Title: SRSF4 Serine and arginine rich splicing factor 4, Equus caballus

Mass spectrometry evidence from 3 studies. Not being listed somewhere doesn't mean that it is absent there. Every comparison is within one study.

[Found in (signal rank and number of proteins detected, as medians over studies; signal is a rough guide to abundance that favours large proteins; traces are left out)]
superficial digital flexor tendon — no. 490 of 4600 (1 study)
deep digital flexor tendon — no. 740 of 3900 (1 study)
common digital extensor tendon — no. 780 of 3800 (1 study)
articular cartilage — no. 770 of 3000 (1 study)
right atrium — no. 2900 of 4800 (1 study)
left ventricle — no. 3000 of 4500 (1 study)
right ventricle — no. 3100 of 4600 (1 study)

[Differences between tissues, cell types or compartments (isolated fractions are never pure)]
superficial digital flexor tendon vs common digital extensor tendon [Equus caballus]: 1.8× higher (n=19)